Proteome of human HMy2.C1R B-lymphoblastoid cells expressing HLA-A*02 without linked beta-2-microglobulin (rows 1–454 of 7730)

HMy2.C1R is a human B-lymphoblastoid cell line with very low expression of its own HLA-A and HLA-B molecules. It is commonly used to study a single transfected HLA class I allele. These cells express an HLA-A*02 heavy chain that associates with beta-2-microglobulin non-covalently, without a fusion linker. Whole cells were lysed and digested with trypsin for label-free proteomics.

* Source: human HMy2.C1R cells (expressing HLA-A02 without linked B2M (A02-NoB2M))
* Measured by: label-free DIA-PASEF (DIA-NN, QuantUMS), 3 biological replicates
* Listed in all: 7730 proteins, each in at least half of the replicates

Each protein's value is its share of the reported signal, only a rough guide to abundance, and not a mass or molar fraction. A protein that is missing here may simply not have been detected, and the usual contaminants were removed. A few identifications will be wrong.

gene	protein id	share (%)
H4C1	P62805	0.6
H2AC18/H2AC11/H2AC7/…	Q6FI13	0.55
H3-7	Q5TEC6	0.49
H2AC21	Q8IUE6	0.48
GAPDH	P04406	0.45
TMSB4X	P62328	0.42
ACTB	P60709	0.42
HSP90AA1	P07900	0.36
PFN1	P07737	0.34
ENO1	P06733	0.34
HSPA8	P11142	0.33
MSN	P26038	0.32
TUBA4A	P68366	0.32
HSP90AB1	P08238	0.31
HSPD1	P10809	0.31
PPIA	P62937	0.31
H2BC12L	P57053	0.3
LCP1	P13796	0.3
NPM1	P06748	0.29
HNRNPA2B1	P22626	0.29
ALDOA	P04075	0.29
CORO1A	P31146	0.29
TUBB	P07437	0.28
PKM	P14618	0.28
TPI1	P60174	0.27
RPS27A	P62979	0.27
TUBB6	Q9BUF5	0.26
LDHB	P07195	0.26
RPS18	P62269	0.26
TXN	P10599	0.25
HNRNPA1	P09651	0.25
PDLIM1	O00151	0.25
RPS16	P62249	0.25
EEF1A1	P68104	0.24
YWHAE	P62258	0.24
PGK1	P00558	0.23
PGAM1	P18669	0.23
RPS3	P23396	0.23
LDHA	P00338	0.23
TUBB3	Q13509	0.23
HLA-DRA	P01903	0.23
PRDX2	P32119	0.22
H1-4	P10412	0.22
TUBA1C	Q9BQE3	0.22
PDIA3	P30101	0.22
CFL1	P23528	0.22
GPI	P06744	0.21
HMGB1	P09429	0.21
DDT	P30046	0.21
H2BC1	Q96A08	0.21
EEF2	P13639	0.2
HSP90B1	P14625	0.2
YWHAZ	P63104	0.19
HNRNPD	Q14103	0.19
NCL	P19338	0.19
PRDX1	Q06830	0.19
ATP5F1B	P06576	0.19
NME1	P15531	0.19
HSPA5	P11021	0.18
SLC25A6	P12236	0.18
RPL10A	P62906	0.18
UCHL1	P09936	0.18
RAB1A	P62820	0.18
CLTC	Q00610	0.18
P4HB	P07237	0.18
H1-5	P16401	0.17
RAN	P62826	0.17
HSPA6	P17066	0.17
AKR1B1	P15121	0.16
CANX	P27824	0.16
RPS10	P46783	0.16
PRDX6	P30041	0.16
RPL7	P18124	0.16
RPL7A	P62424	0.16
SNRPD3	P62318	0.16
RPL23	P62829	0.16
RPS24	P62847	0.16
ATP5F1A	P25705	0.16
RPS7	P62081	0.16
HNRNPF	P52597	0.16
PTMA	P06454	0.16
HSPE1	P61604	0.16
VDAC1	P21796	0.16
RPSA	P08865	0.15
GDI2	P50395	0.15
ANXA6	P08133	0.15
HSP90AB2P	Q58FF8	0.15
YWHAQ	P27348	0.15
RPS14	P62263	0.15
MDH2	P40926	0.15
PHB2	Q99623	0.15
HNRNPK	P61978	0.15
RPLP0	P05388	0.15
RPS4X	P62701	0.15
H2BC20P/H2BC19P	Q6DN03	0.14
HNRNPC	P07910	0.14
RPS13	P62277	0.14
MDH1	P40925	0.14
SLC25A3	Q00325	0.14
APRT	P07741	0.14
SNRPGP15/SNRPG	A8MWD9	0.14
RPL31	P62899	0.14
HNRNPAB	Q99729	0.14
GSTO1	P78417	0.14
ARHGDIB	P52566	0.14
YWHAB	P31946	0.14
RPS8	P62241	0.14
PTPN6	P29350	0.13
HNRNPH1	P31943	0.13
RPL13A	P40429	0.13
NME2	P22392	0.13
RPS2	P15880	0.13
DBI	P07108	0.13
YBX1	P67809	0.13
HNRNPM	P52272	0.13
CPOX	P36551	0.13
GSTP1	P09211	0.13
SNRPE	P62304	0.13
SRP14	P37108	0.13
HNRNPU	Q00839	0.13
RPL4	P36578	0.13
CCT4	P50991	0.12
RPL11	P62913	0.12
ARHGDIA	P52565	0.12
YARS1	P54577	0.12
ANP32B	Q92688	0.12
SUMO3	P55854	0.12
RPL29	P47914	0.12
HMGN3	Q15651	0.12
ATIC	P31939	0.12
TPM4	P67936	0.12
RPS9	P46781	0.12
RPS3A	P61247	0.12
CALM1/CALM2/CALM3	P0DP23	0.12
SET	Q01105	0.12
CCT6A	P40227	0.12
RPL23A	P62750	0.12
CAPZA1	P52907	0.12
TAGLN2	P37802	0.12
HSPA9	P38646	0.12
MYH9	P35579	0.11
EEF1G	P26641	0.11
ILF2	Q12905	0.11
SP100	P23497	0.11
PA2G4	Q9UQ80	0.11
PARP1	P09874	0.11
AHCY	P23526	0.11
PPIB	P23284	0.11
UBE2N	P61088	0.11
HMGB2	P26583	0.11
ATP5PD	O75947	0.11
RPL35	P42766	0.11
ATP5MF	P56134	0.11
PCBP2	Q15366	0.11
CCT5	P48643	0.11
RPL19	P84098	0.11
FKBP1A	P62942	0.11
SRSF3	P84103	0.11
LGALS1	P09382	0.11
MYL6B	P14649	0.11
CCT3	P49368	0.11
RPS27	P42677	0.11
PAFAH1B2	P68402	0.11
RAB39A	Q14964	0.11
DLD	P09622	0.11
NAP1L1	P55209	0.11
VCP	P55072	0.11
EEF1B2	P24534	0.1
H2AZ1/H2AZ2	P0C0S5	0.1
CALR	P27797	0.1
SNRPB	P14678	0.1
RPN1	P04843	0.1
XRCC5	P13010	0.1
PRMT1	Q99873	0.1
DDX39A	O00148	0.1
RPL14	P50914	0.1
AVL9	Q8NBF6	0.1
ARF1	P84077	0.1
UBA1	P22314	0.1
RPL38	P63173	0.099
EIF4A1	P60842	0.098
CCT2	P78371	0.098
MARCKS	P29966	0.097
SNRPF	P62306	0.096
UBE2L3	P68036	0.096
YWHAG	P61981	0.095
SFPQ	P23246	0.095
RPS15A	P62244	0.094
PSME1	Q06323	0.094
TUBB4B	P68371	0.094
XRCC6	P12956	0.093
VDAC2	P45880	0.093
RPL21	P46778	0.093
RACK1	P63244	0.092
RPL3	P39023	0.091
RPL13	P26373	0.091
RPL15	P61313	0.091
HNRNPA3	P51991	0.091
HLA-C	P10321	0.09
HLA-DQB1	P01920	0.089
SERBP1	Q8NC51	0.089
MIF	P14174	0.088
HLA-DQA1	P01909	0.088
RPL17	P18621	0.088
RPS19	P39019	0.087
RPS20	P60866	0.087
RPL12	P30050	0.087
PCBP1	Q15365	0.087
SYNCRIP	O60506	0.086
EIF4A3	P38919	0.086
PEBP1	P30086	0.086
SSB	P05455	0.086
RPL28	P46779	0.086
HNRNPL	P14866	0.086
DHX9	Q08211	0.085
CCT8	P50990	0.085
ANP32A	P39687	0.085
PRDX3	P30048	0.084
HYOU1	Q9Y4L1	0.084
TUBB4A	P04350	0.084
ARPC3	O15145	0.084
TUFM	P49411	0.083
RPL37A	P61513	0.083
RPL5	P46777	0.083
RPL8	P62917	0.083
CS	O75390	0.082
DDX21	Q9NR30	0.082
RAP1A	P62834	0.081
RUVBL1	Q9Y265	0.081
ACTN4	O43707	0.081
CAPZB	P47756	0.081
PTBP1	P26599	0.081
ANXA2	P07355	0.081
TMCO1	Q9UM00	0.081
ATP5F1D	P30049	0.08
TCP1	P17987	0.08
HLA-DPB1	P04440	0.08
RPLP2	P05387	0.08
PDIA6	Q15084	0.08
KHDRBS1	Q07666	0.079
SNRPD2	P62316	0.078
CCT7	Q99832	0.078
MYL9	P24844	0.078
ERP29	P30040	0.078
CBX1	P83916	0.078
NONO	Q15233	0.078
EWSR1	Q01844	0.078
EIF5A	P63241	0.078
HADH	Q16836	0.077
HSPH1	Q92598	0.077
HNRNPH3	P31942	0.077
PSMA5	P28066	0.077
RPS25	P62851	0.077
LMNB1	P20700	0.076
TRIM28	Q13263	0.076
EZR	P15311	0.076
DDOST	P39656	0.076
SEPTIN2	Q15019	0.075
NACA	E9PAV3	0.075
PPA1	Q15181	0.075
TLN1	Q9Y490	0.075
TBCA	O75347	0.075
RPS23	P62266	0.075
HSPB1	P04792	0.074
SH3BGRL3	Q9H299	0.074
ETFA	P13804	0.074
PHB1	P35232	0.074
GOT2	P00505	0.073
RPL18A	Q02543	0.073
RPL27	P61353	0.072
NUTF2	P61970	0.072
TKT	P29401	0.072
RAC2	P15153	0.071
RANBP1	P43487	0.071
RPS28	P62857	0.071
TRAP1	Q12931	0.071
STIP1	P31948	0.071
PSMB2	P49721	0.071
FERMT3	Q86UX7	0.071
TPT1	P13693	0.071
RPS29	P62273	0.07
HP1BP3	Q5SSJ5	0.07
SHMT2	P34897	0.07
GARS1	P41250	0.07
PSME2	Q9UL46	0.07
SSBP1	Q04837	0.07
RAB10	P61026	0.07
SH3KBP1	Q96B97	0.069
RPL32	P62910	0.069
RUVBL2	Q9Y230	0.069
NARS1	O43776	0.069
KPNB1	Q14974	0.069
RPL36	Q9Y3U8	0.069
MYL6	P60660	0.069
AK2	P54819	0.068
DAZAP1	Q96EP5	0.068
DDX6	P26196	0.068
CAPZA2	P47755	0.068
GNB4	Q9HAV0	0.068
STMN1	P16949	0.067
PSMA1	P25786	0.067
HSPA4	P34932	0.067
PDIA4	P13667	0.067
ST13	P50502	0.066
LMNA	P02545	0.066
COX17	Q14061	0.066
LAP3	P28838	0.066
NDUFAB1	O14561	0.065
RPS5	P46782	0.065
ARF5	P84085	0.065
WDR1	O75083	0.065
LMAN1	P49257	0.065
ACSL4	O60488	0.064
RBBP7	Q16576	0.064
NUDC	Q9Y266	0.064
BANF1	O75531	0.064
ASNS	P08243	0.064
AARS1	P49588	0.063
HNRNPR	O43390	0.063
SND1	Q7KZF4	0.063
PGD	P52209	0.063
MARCKSL1	P49006	0.063
YWHAH	Q04917	0.063
RPS21	P63220	0.062
RHOA	P61586	0.062
GART	P22102	0.062
ANXA5	P08758	0.062
PTGES3	Q15185	0.062
RPL10	P27635	0.061
CAND1	Q86VP6	0.061
SRSF1	Q07955	0.061
RPL6	Q02878	0.061
HNRNPA0	Q13151	0.061
RPS11	P62280	0.061
ATP1A1	P05023	0.061
CSK	P41240	0.061
TMPO	P42166	0.061
SLC3A2	P08195	0.06
PAICS	P22234	0.06
EEF1D	P29692	0.059
DDX5	P17844	0.059
PABPC1	P11940	0.059
SF3B1	O75533	0.059
OLA1	Q9NTK5	0.059
SSR4	P51571	0.059
SLC25A5	P05141	0.059
U2AF2	P26368	0.058
PRDX4	Q13162	0.058
ESD	P10768	0.058
WARS1	P23381	0.057
SORL1	Q92673	0.057
SRSF7	Q16629	0.057
ACTR3	P61158	0.057
ATP5PB	P24539	0.057
C1QBP	Q07021	0.057
SPTAN1	Q13813	0.056
UBE2I	P63279	0.056
KARS1	Q15046	0.056
DSTN	P60981	0.056
DDX17	Q92841	0.056
PFKP	Q01813	0.056
HMGB3	O15347	0.056
SUB1	P53999	0.056
SEPTIN7	Q16181	0.056
CLIC1	O00299	0.055
RPL18	Q07020	0.055
CMPK1	P30085	0.055
FH	P07954	0.055
ELAVL1	Q15717	0.055
DRG1	Q9Y295	0.055
FARSB	Q9NSD9	0.055
BLVRA	P53004	0.055
DLAT	P10515	0.054
TMED10	P49755	0.054
RPL27A	P46776	0.054
RBMX	P38159	0.054
IFI30	P13284	0.054
TARS1	P26639	0.054
FKBP4	Q02790	0.054
ATP1B3	P54709	0.054
ERH	P84090	0.054
HADHA	P40939	0.053
OSTC	Q9NRP0	0.053
MX1	P20591	0.053
HNRNPDL	O14979	0.053
HERC5	Q9UII4	0.053
IMMT	Q16891	0.053
RPA3	P35244	0.052
COPS4	Q9BT78	0.052
SEPTIN11	Q9NVA2	0.052
NAMPT	P43490	0.052
RAB11B	Q15907	0.052
HINT1	P49773	0.052
TTLL12	Q14166	0.052
S100A11	P31949	0.052
ZFR	Q96KR1	0.052
RPL26	P61254	0.052
LONP1	P36776	0.052
EIF3G	O75821	0.052
CAP1	Q01518	0.052
DDX39B	Q13838	0.052
IDH2	P48735	0.052
RAB5C	P51148	0.051
MTDH	Q86UE4	0.051
SNU13	P55769	0.051
PSMA7	O14818	0.051
EIF4H	Q15056	0.051
TRA2B	P62995	0.051
SARNP	P82979	0.051
DARS1	P14868	0.051
PSMB3	P49720	0.051
KHSRP	Q92945	0.051
BID	P55957	0.05
ATP5PO	P48047	0.05
CNDP2	Q96KP4	0.049
CAB39	Q9Y376	0.049
TPM3	P06753	0.049
MTHFD1	P11586	0.049
ACO2	Q99798	0.049
ACTR2	P61160	0.049
PPP1CB	P62140	0.049
ILF3	Q12906	0.049
DOCK2	Q92608	0.049
COX7A2	P14406	0.049
HSD17B10	Q99714	0.049
RPS17	P08708	0.048
FDPS	P14324	0.048
PDCD4	Q53EL6	0.048
PSMA2	P25787	0.048
PSIP1	O75475	0.048
ANP32E	Q9BTT0	0.048
SPCS2	Q15005	0.048
RPS6	P62753	0.048
ATP5MG	O75964	0.048
PGLS	O95336	0.048
DDX18	Q9NVP1	0.048
SRP9	P49458	0.047
MATR3	P43243	0.047
PDCD6	O75340	0.047
RCC1	P18754	0.047
CD74	P04233	0.047
NUDT21	O43809	0.047
RPL36AL	Q969Q0	0.047
PARK7	Q99497	0.047
CORO7	P57737	0.047
RPS12	P25398	0.046
BTF3	P20290	0.046
MTPN	P58546	0.046
SF3B2	Q13435	0.046
RPL30	P62888	0.046
CHMP4B	Q9H444	0.046
EFHD2	Q96C19	0.046
RPL24	P83731	0.046
SRSF9	Q13242	0.046

Besides histones, actin and glycolytic enzymes, leukocyte proteins rank high: thymosin beta-4, plastin-2 (LCP1) and coronin-1A. The HLA class II DR alpha chain is also among the most abundant proteins, which fits the B-cell origin of the line.